## Protein S100-A10 (S100A10), Bos taurus

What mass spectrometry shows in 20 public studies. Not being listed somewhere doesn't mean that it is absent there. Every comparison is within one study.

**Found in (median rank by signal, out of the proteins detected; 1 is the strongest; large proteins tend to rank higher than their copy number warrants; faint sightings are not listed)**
• granulosa cells	no. 90 of 4100 (1 study)
• myoblasts	no. 100 of 4800 (1 study)
• rumen wall	no. 100 of 560 (1 study)
• corpus luteum	no. 210 of 1700 (1 study)
• endometrial epithelial cells	no. 370 of 1700 (1 study)
• MDBK cells (Bos taurus with Caprine alphaherpesvirus 1)	no. 520 of 3100 (1 study)
• anterior pituitary	no. 620 of 3800 (1 study)
• MDBK cells	no. 610 of 3100 (1 study)
• testis	no. 810 of 4400 (1 study)
• arcuate nucleus	no. 860 of 4300 (1 study)
• rumen epithelium	no. 800 of 3000 (1 study)
• submandibular gland	no. 850 of 3100 (1 study)
• blastocyst	no. 970 of 2200 (2 studies, 850 to 1100)
• skeletal muscle	no. 650 of 940 (1 study)
• kidney	no. 3300 of 5200 (1 study)

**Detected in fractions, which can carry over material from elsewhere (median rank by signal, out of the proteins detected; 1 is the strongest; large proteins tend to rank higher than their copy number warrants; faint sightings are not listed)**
• lens cortex, soluble fraction	no. 110 of 710 (1 study)
• uterine fluid, extracellular vesicles	no. 230 of 1600 (2 studies, 190 to 270)
• bone, guanidine HCl extract	no. 160 of 620 (1 study)
• lens cortex, insoluble fraction	no. 330 of 1200 (1 study)
• heart, mitochondria	no. 660 of 3500 (1 study)

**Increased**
• conventional differentiation medium vs undifferentiated myoblasts in myoblast medium — primary bovine myoblast lines derived from skeletal muscle and expanded in culture — 2.7-fold (n=2)

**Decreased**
• estrous cycle day 8-12 vs day 5-7 — corpus luteum of German Fleckvieh dairy cows — 1.9-fold (n=8)

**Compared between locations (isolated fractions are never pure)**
• outer cortex region 2 vs inner cortex — insoluble fraction of lens cortex fiber cells from bovine lenses — 3.2-fold higher (n=4)
• outer cortex region 2 vs inner cortex — soluble fraction of lens cortex fiber cells from bovine lenses — 30-fold higher (n=4)